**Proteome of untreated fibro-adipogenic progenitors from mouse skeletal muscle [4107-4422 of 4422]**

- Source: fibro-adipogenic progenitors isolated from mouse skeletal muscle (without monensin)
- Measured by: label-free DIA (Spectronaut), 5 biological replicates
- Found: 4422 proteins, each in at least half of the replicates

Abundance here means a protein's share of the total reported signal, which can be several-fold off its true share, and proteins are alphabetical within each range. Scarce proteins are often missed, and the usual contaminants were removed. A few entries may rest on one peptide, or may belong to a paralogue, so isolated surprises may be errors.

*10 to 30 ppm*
- Acad10, Acyl-CoA dehydrogenase family member 10
- Acsf3, Malonate--CoA ligase ACSF3, mitochondrial
- Acvr2a, Activin receptor type-2A
- Adcy6, Adenylate cyclase type 6
- Agpat2, 1-acyl-sn-glycerol-3-phosphate acyltransferase beta
- Alad, Delta-aminolevulinic acid dehydratase
- Anapc2, Anaphase-promoting complex subunit 2
- Ank2, Ankyrin-2
- Apaf1, Apoptotic protease-activating factor 1
- Aqr, RNA helicase aquarius
- Arhgap21, Rho GTPase-activating protein 21
- Arhgap31, Rho GTPase-activating protein 31
- Arhgap6, Rho GTPase-activating protein 6
- Arl15, ADP-ribosylation factor-like protein 15
- B4galt7, Beta-1,4-galactosyltransferase 7
- Bckdhb, 2-oxoisovalerate dehydrogenase subunit beta, mitochondrial
- Bnip2, BCL2/adenovirus E1B 19 kDa protein-interacting protein 2
- Brd3, Bromodomain-containing protein 3
- C1s1, Complement C1s-1 subcomponent
- Ca8, Carbonic anhydrase-related protein
- Capn6, Calpain-6
- Carnmt1, Carnosine N-methyltransferase
- Ccl8, C-C motif chemokine 8
- Cebpz, CCAAT/enhancer-binding protein zeta
- Cenpv, Centromere protein V
- Cetn2, Centrin-2
- Chd1, Chromodomain-helicase-DNA-binding protein 1
- Cks1b, Cyclin-dependent kinases regulatory subunit 1
- Comp, Cartilage oligomeric matrix protein
- Cpsf1, Cleavage and polyadenylation specificity factor subunit 1
- Ctcf, Transcriptional repressor CTCF
- Dbr1, Lariat debranching enzyme
- Ddr1, Epithelial discoidin domain-containing receptor 1
- Ddx20, Probable ATP-dependent RNA helicase DDX20
- Dlgap5, Disks large-associated protein 5
- Dmd, Dystrophin
- Dock11, Dedicator of cytokinesis protein 11
- Dpp9, Dipeptidyl peptidase 9
- Dse, Dermatan-sulfate epimerase
- Echdc2, Enoyl-CoA hydratase domain-containing protein 2, mitochondrial
- Eif4enif1, Eukaryotic translation initiation factor 4E transporter
- Eloa, Elongin-A
- Enpp3, Ectonucleotide pyrophosphatase/phosphodiesterase family member 3
- Epha2, Ephrin type-A receptor 2
- Fnbp1l, Formin-binding protein 1-like
- Frg1, Protein FRG1
- Gdf10, Growth/differentiation factor 10
- Gins2, DNA replication complex GINS protein PSF2
- Gnao1, Guanine nucleotide-binding protein G(o) subunit alpha
- Gnl2, Nucleolar GTP-binding protein 2
- Gtf2a1, Transcription initiation factor IIA subunit 1
- Gtf3c5, General transcription factor 3C polypeptide 5
- Heatr5b, HEAT repeat-containing protein 5B
- Heatr6, HEAT repeat-containing protein 6
- Hebp2, Heme-binding protein 2
- Helz2, 3'-5' exoribonuclease HELZ2
- Hfe, Hereditary hemochromatosis protein homolog
- Hsbp1, Heat shock factor-binding protein 1
- Hspbp1, Hsp70-binding protein 1
- Ifih1, Interferon-induced helicase C domain-containing protein 1
- Ifnar1, Interferon alpha/beta receptor 1
- Igf1r, Insulin-like growth factor 1 receptor
- Igf2bp1, Insulin-like growth factor 2 mRNA-binding protein 1
- Ikbkb, Inhibitor of nuclear factor kappa-B kinase subunit beta
- Irf2bpl, Probable E3 ubiquitin-protein ligase IRF2BPL
- Itpr1, Inositol 1,4,5-trisphosphate-gated calcium channel ITPR1
- Kif11, Kinesin-like protein KIF11
- Kif1b, Kinesin-like protein KIF1B
- Krr1, KRR1 small subunit processome component homolog
- Lama2, Laminin subunit alpha-2
- Man2c1, Alpha-mannosidase 2C1
- Med12, Mediator of RNA polymerase II transcription subunit 12
- Megf10, Multiple epidermal growth factor-like domains protein 10
- Mgat4b, Alpha-1,3-mannosyl-glycoprotein 4-beta-N-acetylglucosaminyltransferase B
- Mmp19, Matrix metalloproteinase-19
- Morf4l1, Mortality factor 4-like protein 1
- Mrpl19, Large ribosomal subunit protein bL19m
- Mrpl2, Large ribosomal subunit protein uL2m
- Mtnd5, NADH-ubiquinone oxidoreductase chain 5
- Mtor, Serine/threonine-protein kinase mTOR
- Mttp, Microsomal triglyceride transfer protein large subunit
- Nedd1, Protein NEDD1
- Nelfb, Negative elongation factor B
- Nkd2, Protein naked cuticle homolog 2
- Nme7, Nucleoside diphosphate kinase homolog 7
- Noc3l, Nucleolar complex protein 3 homolog
- Nol11, Nucleolar protein 11
- Notch1, Neurogenic locus notch homolog protein 1
- Nup188, Nucleoporin NUP188
- Oas1a, 2'-5'-oligoadenylate synthase 1A
- Ogfod1, Prolyl 3-hydroxylase OGFOD1
- Pam16, Mitochondrial import inner membrane translocase subunit TIM16
- Pde4dip, Myomegalin
- Phf10, PHD finger protein 10
- Pik3c2a, Phosphatidylinositol 4-phosphate 3-kinase C2 domain-containing subunit alpha
- Pole4, DNA polymerase epsilon subunit 4
- Ppil2, RING-type E3 ubiquitin-protein ligase PPIL2
- Ptrh1, Probable peptidyl-tRNA hydrolase
- Pum2, Pumilio homolog 2
- Q3TQI7, Splicing factor C9orf78 homolog
- Q5EBG8, Uncharacterized protein C1orf50 homolog
- Qsox2, Sulfhydryl oxidase 2
- Rbm7, RNA-binding protein 7
- Rfc1, Replication factor C subunit 1
- Rfk, Riboflavin kinase
- Rhot2, Mitochondrial Rho GTPase 2
- Riok2, Serine/threonine-protein kinase RIO2
- Riox2, Ribosomal oxygenase 2
- Rnf20, E3 ubiquitin-protein ligase BRE1A
- Rrp7a, Ribosomal RNA-processing protein 7 homolog A
- Rtf2, Replication termination factor 2
- Scyl2, SCY1-like protein 2
- Sdc3, Syndecan-3
- Sdhaf2, Succinate dehydrogenase assembly factor 2, mitochondrial
- Sema3c, Semaphorin-3C
- Serhl, Serine hydrolase-like protein
- Sestd1, SEC14 domain and spectrin repeat-containing protein 1
- Sfrp2, Secreted frizzled-related protein 2
- Sin3a, Paired amphipathic helix protein Sin3a
- Sipa1l2, Signal-induced proliferation-associated 1-like protein 2
- Slc1a3, Excitatory amino acid transporter 1
- Slc4a4, Electrogenic sodium bicarbonate cotransporter 1
- Smarcad1, SWI/SNF-related matrix-associated actin-dependent regulator of chromatin subfamily A containing DEAD/H box 1
- Smoc1, SPARC-related modular calcium-binding protein 1
- Snx33, Sorting nexin-33
- Sorbs1, Sorbin and SH3 domain-containing protein 1
- Sp1, Transcription factor Sp1
- Srfbp1, Serum response factor-binding protein 1
- Srpk2, SRSF protein kinase 2
- Stag1, Cohesin subunit SA-1
- Stx2, Syntaxin-2
- Sufu, Suppressor of fused homolog
- Tbc1d10a, TBC1 domain family member 10A
- Tbcel, Tubulin-specific chaperone cofactor E-like protein
- Tgfb3, Transforming growth factor beta-3 proprotein
- Tmco3, Transmembrane and coiled-coil domain-containing protein 3
- Tmem200a, Transmembrane protein 200A
- Toe1, Target of EGR1 protein 1
- Tram1, Translocating chain-associated membrane protein 1
- Trmt10c, tRNA methyltransferase 10 homolog C
- Trmt1l, tRNA (guanine(27)-N(2))-dimethyltransferase
- Ubxn6, UBX domain-containing protein 6
- Uhrf1, E3 ubiquitin-protein ligase UHRF1
- Usp16, Ubiquitin carboxyl-terminal hydrolase 16
- Utp15, U3 small nucleolar RNA-associated protein 15 homolog
- Vegfd, Vascular endothelial growth factor D
- Vps33b, Vacuolar protein sorting-associated protein 33B
- Vps37c, Vacuolar protein sorting-associated protein 37C
- Wdfy3, WD repeat and FYVE domain-containing protein 3
- Wdr13, WD repeat-containing protein 13
- Wdr70, WD repeat-containing protein 70
- Wiz, Protein Wiz
- Wwc2, Protein WWC2
- Xab2, Pre-mRNA-splicing factor SYF1
- Zmiz1, Zinc finger MIZ domain-containing protein 1

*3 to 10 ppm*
- Abcd1, ATP-binding cassette sub-family D member 1
- Acad11, Acyl-CoA dehydrogenase family member 11
- Adamts15, A disintegrin and metalloproteinase with thrombospondin motifs 15
- Adgrl2, Adhesion G protein-coupled receptor L2
- Akap9, A-kinase anchor protein 9
- Alg1, Chitobiosyldiphosphodolichol beta-mannosyltransferase
- Angel2, Protein angel homolog 2
- Arf1, ADP-ribosylation factor 1
- Arfrp1, ADP-ribosylation factor-related protein 1
- Arhgef6, Rho guanine nucleotide exchange factor 6
- Arl14ep, ARL14 effector protein
- Atg13, Autophagy-related protein 13
- Atpaf2, ATP synthase mitochondrial F1 complex assembly factor 2
- Baiap2l1, BAR/IMD domain-containing adapter protein 2-like 1
- Bod1l, Biorientation of chromosomes in cell division protein 1-like 1
- Ccl7, C-C motif chemokine 7
- Ccnh, Cyclin-H
- Cdk13, Cyclin-dependent kinase 13
- Cdk2ap1, Cyclin-dependent kinase 2-associated protein 1
- Cenph, Centromere protein H
- Chuk, Inhibitor of nuclear factor kappa-B kinase subunit alpha
- Cks2, Cyclin-dependent kinases regulatory subunit 2
- Cmip, C-Maf-inducing protein
- Cmss1, Protein CMSS1
- Comtd1, Catechol O-methyltransferase domain-containing protein 1
- Cpeb4, Cytoplasmic polyadenylation element-binding protein 4
- Cradd, Death domain-containing protein CRADD
- Crcp, DNA-directed RNA polymerase III subunit RPC9
- Crebbp, Histone lysine acetyltransferase CREBBP
- Csnk1g3, Casein kinase I isoform gamma-3
- Ctsf, Cathepsin F
- Cwf19l1, CWF19-like protein 1
- Ddx52, Probable ATP-dependent RNA helicase DDX52
- Diaph3, Protein diaphanous homolog 3
- Dido1, Death-inducer obliterator 1
- Dtx3l, E3 ubiquitin-protein ligase DTX3L
- Ecd, Protein ecdysoneless homolog
- Ehbp1, EH domain-binding protein 1
- Eif2d, Eukaryotic translation initiation factor 2D
- Eif4ebp2, Eukaryotic translation initiation factor 4E-binding protein 2
- Fahd1, Oxaloacetate tautomerase FAHD1, mitochondrial
- Filip1l, Filamin A-interacting protein 1-like
- Fmn1, Formin-1
- Fmnl2, Formin-like protein 2
- Gas7, Growth arrest-specific protein 7
- Gpatch8, G patch domain-containing protein 8
- Gprc5a, Retinoic acid-induced protein 3
- Grk2, Beta-adrenergic receptor kinase 1
- Gxylt1, Glucoside xylosyltransferase 1
- H2-T23, H-2 class I histocompatibility antigen, D-37 alpha chain
- Haus5, HAUS augmin-like complex subunit 5
- Hgd, Homogentisate 1,2-dioxygenase
- Htra3, Serine protease HTRA3
- Hvcn1, Voltage-gated hydrogen channel 1
- Ifit3, Interferon-induced protein with tetratricopeptide repeats 3
- Igfbp2, Insulin-like growth factor-binding protein 2
- Inip, SOSS complex subunit C
- Ints12, Integrator complex subunit 12
- Ints4, Integrator complex subunit 4
- Irak3, Interleukin-1 receptor-associated kinase 3
- Itga6, Integrin alpha-6
- Kiaa0319l, Dyslexia-associated protein KIAA0319-like protein
- Kif15, Kinesin-like protein KIF15
- Kif2c, Kinesin-like protein KIF2C
- Kri1, Protein KRI1 homolog
- Lactb, Serine beta-lactamase-like protein LACTB, mitochondrial
- Lig3, DNA ligase 3
- Lpin3, Phosphatidate phosphatase LPIN3
- Lrig1, Leucine-rich repeats and immunoglobulin-like domains protein 1
- Man1b1, Endoplasmic reticulum mannosyl-oligosaccharide 1,2-alpha-mannosidase
- Map3k2, Mitogen-activated protein kinase kinase kinase 2
- Mark3, MAP/microtubule affinity-regulating kinase 3
- Mdc1, Mediator of DNA damage checkpoint protein 1
- Mdfic, MyoD family inhibitor domain-containing protein
- Med1, Mediator of RNA polymerase II transcription subunit 1
- Med24, Mediator of RNA polymerase II transcription subunit 24
- Mfsd1, Lysosomal dipeptide transporter MFSD1
- Micall1, MICAL-like protein 1
- Micall2, MICAL-like protein 2
- Mms19, MMS19 nucleotide excision repair protein homolog
- Mnat1, CDK-activating kinase assembly factor MAT1
- Mrpl33, Large ribosomal subunit protein bL33m
- Mrpl54, Large ribosomal subunit protein mL54
- Mtcl2, Microtubule cross-linking factor 2
- Nde1, Nuclear distribution protein nudE homolog 1
- Ndnf, Protein NDNF
- Nefm, Neurofilament medium polypeptide
- Nfx1, Transcriptional repressor NF-X1
- Nol10, Nucleolar protein 10
- Nol8, Nucleolar protein 8
- Notch3, Neurogenic locus notch homolog protein 3
- Nsmce3, Non-structural maintenance of chromosomes element 3 homolog
- Nuf2, Kinetochore protein Nuf2
- Nvl, Nuclear valosin-containing protein-like
- Panx1, Pannexin-1
- Patl1, Protein PAT1 homolog 1
- Pcdh18, Protocadherin 18
- Pds5a, Sister chromatid cohesion protein PDS5 homolog A
- Pelp1, Proline-, glutamic acid- and leucine-rich protein 1
- Plaat3, Phospholipase A and acyltransferase 3
- Pogz, Pogo transposable element with ZNF domain
- Polr2d, DNA-directed RNA polymerase II subunit RPB4
- Ppan, Suppressor of SWI4 1 homolog
- Ppfibp2, Liprin-beta-2
- Psme4, Proteasome activator complex subunit 4
- Q8WUR0, Protein C19orf12 homolog
- Rb1cc1, RB1-inducible coiled-coil protein 1
- Rbms3, RNA-binding motif, single-stranded-interacting protein 3
- Rgs3, Regulator of G-protein signaling 3
- Rint1, RAD50-interacting protein 1
- Rnf2, E3 ubiquitin-protein ligase RING2
- Rpap1, RNA polymerase II-associated protein 1
- Rprd2, Regulation of nuclear pre-mRNA domain-containing protein 2
- Sepsecs, O-phosphoseryl-tRNA(Sec) selenium transferase
- Sgce, Epsilon-sarcoglycan
- Slc12a6, Solute carrier family 12 member 6
- Slc39a10, Zinc transporter ZIP10
- Smad1, Mothers against decapentaplegic homolog 1
- Smarcd3, SWI/SNF-related matrix-associated actin-dependent regulator of chromatin subfamily D member 3
- Smg1, Serine/threonine-protein kinase SMG1
- Smurf2, E3 ubiquitin-protein ligase SMURF2
- Sned1, Sushi, nidogen and EGF-like domain-containing protein 1
- Sod3, Extracellular superoxide dismutase [Cu-Zn]
- Stim2, Stromal interaction molecule 2
- Stk4, Serine/threonine-protein kinase 4
- Syde1, Rho GTPase-activating protein SYDE1
- Synrg, Synergin gamma
- Tab1, TGF-beta-activated kinase 1 and MAP3K7-binding protein 1
- Tead1, Transcriptional enhancer factor TEF-1
- Tecpr1, Tectonin beta-propeller repeat-containing protein 1
- Tgfb2, Transforming growth factor beta-2 proprotein
- Tnrc6b, Trinucleotide repeat-containing gene 6B protein
- Tpx2, Targeting protein for Xklp2
- Trarg1, Trafficking regulator of GLUT4 1
- Ttf2, Transcription termination factor 2
- Uaca, Uveal autoantigen with coiled-coil domains and ankyrin repeats
- Ube2q1, Ubiquitin-conjugating enzyme E2 Q1
- Ubp1, Upstream-binding protein 1
- Ubqln4, Ubiquilin-4
- Ubr5, E3 ubiquitin-protein ligase UBR5
- Utp25, U3 small nucleolar RNA-associated protein 25 homolog
- Utp4, U3 small nucleolar RNA-associated protein 4 homolog
- Utp6, U3 small nucleolar RNA-associated protein 6 homolog
- Vipas39, Spermatogenesis-defective protein 39 homolog
- Wdhd1, WD repeat and HMG-box DNA-binding protein 1
- Wdr46, WD repeat-containing protein 46
- Wnt5a/Wnt5b, Protein Wnt-5a

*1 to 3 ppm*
- Atl1, Atlastin-1
- Atp1a2, Sodium/potassium-transporting ATPase subunit alpha-2
- Ccnt1, Cyclin-T1
- Cdc42bpa, Serine/threonine-protein kinase MRCK alpha
- Cog7, Conserved oligomeric Golgi complex subunit 7
- Jup, Junction plakoglobin
- Kat7, Histone acetyltransferase KAT7
- Mb, Myoglobin
- Ncoa3, Nuclear receptor coactivator 3
- Prkag1, 5'-AMP-activated protein kinase subunit gamma-1
- Rbm34, RNA-binding protein 34
- Serpina3n, Serine protease inhibitor A3N
- Sparcl1, SPARC-like protein 1
- Znf598, E3 ubiquitin-protein ligase ZNF598